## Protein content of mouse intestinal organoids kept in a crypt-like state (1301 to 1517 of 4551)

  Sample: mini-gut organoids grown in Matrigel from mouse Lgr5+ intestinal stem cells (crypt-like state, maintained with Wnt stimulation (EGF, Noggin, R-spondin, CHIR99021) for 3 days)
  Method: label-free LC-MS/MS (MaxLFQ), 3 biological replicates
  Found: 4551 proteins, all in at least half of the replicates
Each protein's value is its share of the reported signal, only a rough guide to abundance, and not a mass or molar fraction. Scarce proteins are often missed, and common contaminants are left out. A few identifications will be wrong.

Usp39: 93 ppm; Rbm15: 93 ppm; Ncstn: 93 ppm; Metap1: 92 ppm; Pxn: 92 ppm; Scfd1: 92 ppm; Fads1: 92 ppm; Nup160: 92 ppm; Plaa: 92 ppm; Hmgn5: 91 ppm; Mrpl9: 91 ppm; Hmgn1: 91 ppm; Pcyox1: 91 ppm; Afg2a: 91 ppm; Anpep: 91 ppm; Pitpnb: 91 ppm; Dhcr7: 91 ppm; Q91V76 (Ester hydrolase C11orf54 homolog): 91 ppm; Pmm2: 91 ppm; Ubtf: 91 ppm; Hmgb3: 91 ppm; Cryl1: 91 ppm.
Sltm: 91 ppm; Acaca: 91 ppm; Slk: 90 ppm; Npm3: 90 ppm; Picalm: 90 ppm; Sec23a: 90 ppm; Ndrg1: 90 ppm; Myo18a: 90 ppm; Snrpb2: 90 ppm; Igf2bp2: 90 ppm; Ivd: 90 ppm; Cd44: 90 ppm; Pon2: 90 ppm; Cops4: 89 ppm; Utp20: 89 ppm; Pura: 89 ppm; Pum3: 89 ppm; Pacsin2: 89 ppm; Pdap1: 89 ppm; Eloc: 89 ppm; Pdxk: 89 ppm; Tmem97: 89 ppm.
Lrrfip1: 88 ppm; Snx3: 88 ppm; Armc10: 88 ppm; Scrib: 88 ppm; Clic4: 87 ppm; Cldn3: 87 ppm; Clptm1: 87 ppm; Tomm5: 87 ppm; Plgrkt: 87 ppm; Hmgcs2: 87 ppm; Fxr1: 87 ppm; Pc: 86 ppm; Utp14a: 86 ppm; Cers6: 86 ppm; Otc: 86 ppm; Nup107: 86 ppm; Aldoc: 86 ppm; Magt1: 86 ppm; Pdcd6: 86 ppm; Myef2: 86 ppm; Nxf1: 85 ppm; Ranbp3: 85 ppm.
Ebna1bp2: 85 ppm; Cope: 85 ppm; Ndufb5: 85 ppm; Cth: 85 ppm; Acot2: 84 ppm; Mrpl1: 84 ppm; Elp1: 84 ppm; Ttll12: 84 ppm; Srp54: 84 ppm; Dis3: 84 ppm; Exosc10: 84 ppm; Fkbp1a: 84 ppm; Gstt3: 84 ppm; Sptlc2: 84 ppm; Ckap5: 83 ppm; Nutf2: 83 ppm; Fermt1: 83 ppm; Fbll1: 83 ppm; Pigs: 83 ppm; Sypl1: 83 ppm; Ythdf3: 83 ppm; Sub1: 83 ppm.
Nup214: 83 ppm; Qdpr: 83 ppm; Galnt7: 83 ppm; Ap2a1: 83 ppm; Glb1: 83 ppm; Ccdc50: 82 ppm; Clca1: 82 ppm; Pkp3: 82 ppm; Hint2: 82 ppm; Pdcd4: 82 ppm; Nup62: 82 ppm; Psmd5: 82 ppm; Mapk13: 82 ppm; Shtn1: 82 ppm; Apeh: 82 ppm; Cpsf6: 82 ppm; Pccb: 82 ppm; Septin2: 82 ppm; Engase: 81 ppm; Tor1aip2: 81 ppm; Dcps: 81 ppm; Ubqln1: 81 ppm.
Smarcd2: 81 ppm; Bop1: 81 ppm; Hspa4l: 81 ppm; Eefsec: 81 ppm; Ppa2: 81 ppm; Mpst: 81 ppm; Edf1: 81 ppm; Rpia: 80 ppm; Tmed4: 80 ppm; Dmbt1: 80 ppm; Mpp1: 80 ppm; Sugt1: 80 ppm; Anxa6: 80 ppm; Ndufa5: 80 ppm; Prpsap1: 80 ppm; Mia3: 80 ppm; Son: 80 ppm; Mrpl2: 79 ppm; Plxnb2: 79 ppm; Plpp1: 79 ppm; Cbr3: 79 ppm; Crip1: 79 ppm.
Mrpl39: 79 ppm; Srm: 79 ppm; Rad50: 79 ppm; Mtpn: 79 ppm; Efhd2: 79 ppm; Brix1: 79 ppm; Pdhx: 79 ppm; Mrpl3: 79 ppm; Serpinb5: 79 ppm; Tmco1: 79 ppm; Mtco1: 79 ppm; Ugt1a6: 79 ppm; Prpf4: 79 ppm; Pcyt1a: 79 ppm; Tmsb10: 78 ppm; Tcea1: 78 ppm; Nucks1: 78 ppm; Ykt6: 78 ppm; Zmpste24: 78 ppm; Mrpl19: 78 ppm; Fads2: 78 ppm; Scd2/Scd3: 78 ppm.
Asph: 77 ppm; Ptges2: 77 ppm; Acsf3: 77 ppm; Aldh16a1: 77 ppm; Eps8: 77 ppm; Chordc1: 77 ppm; Ssbp1: 77 ppm; Gmppb: 77 ppm; Eef1e1: 77 ppm; Wdr5: 77 ppm; Sumo1: 76 ppm; Snrpg: 76 ppm; Sbds: 76 ppm; Mgst3: 76 ppm; Rtn1: 76 ppm; Wdr18: 76 ppm; Poldip3: 76 ppm; Ak4: 76 ppm; Gnai3: 76 ppm; Casp8: 76 ppm; Cisd1: 76 ppm; Tbl3: 76 ppm.
Myl1/Myl3: 76 ppm; Psme2: 75 ppm; Hpcal1/Hpca: 75 ppm; Atp6v1e1: 75 ppm; Mccc1: 75 ppm; Usp9x: 75 ppm; Atad1: 75 ppm; Flii: 75 ppm; Gnas: 75 ppm; Tmem43: 75 ppm; Mrto4: 74 ppm; Ftsj3: 74 ppm; Ndufb9: 74 ppm; Abcb7: 74 ppm; Get3: 74 ppm; Spg7: 74 ppm; Mrpl22: 74 ppm; Csnk1a1: 74 ppm; Slfn9: 74 ppm; Colgalt1: 74 ppm; Dnajc7: 74 ppm; Dglucy: 74 ppm.
Hat1: 73 ppm; Mark2: 73 ppm; Myof: 73 ppm; Me1: 73 ppm; Mrpl11: 73 ppm; Rfc5: 73 ppm; Eif3k: 73 ppm; Mettl26: 73 ppm; Capns1: 73 ppm; Yme1l1: 73 ppm; Stx12: 72 ppm; Csnk2b: 72 ppm; Arfgef1: 72 ppm; Spen: 72 ppm; Cast: 72 ppm; Crocc: 72 ppm; Edc4: 72 ppm; Zc3h11a: 72 ppm; Bri3bp: 72 ppm.